folB Dihydroneopterin aldolase in Escherichia coli

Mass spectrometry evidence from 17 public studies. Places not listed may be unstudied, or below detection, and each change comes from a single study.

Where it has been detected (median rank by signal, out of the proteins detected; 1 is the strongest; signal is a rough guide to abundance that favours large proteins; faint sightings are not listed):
cultured cells (Escherichia coli with Escherichia phage hildybeyeler)	no. 860 of 2400 (1 study)
cultured cells	no. 1000 of 2200 (14 studies, middle half 890 to 1200)
cultured cells (Escherichia coli with Escherichia virus T7)	no. 1400 of 2700 (1 study)

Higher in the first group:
Escherichia coli K-12 MG1655 cells grown in Gutnick minimal medium and nitrogen-starved for 24 h | hfq deletion vs wild type | 1.3× (n=3)
Escherichia coli ATCC 25922 grown to early stationary phase in Mueller-Hinton broth | nitroxoline-resistant mutant M10 vs wild type | 2.3× (n=4)
Escherichia coli ATCC 25922 cells grown in LB to early stationary phase | corramycin (0.125x MIC) vs DMSO | 1.5× (n=4)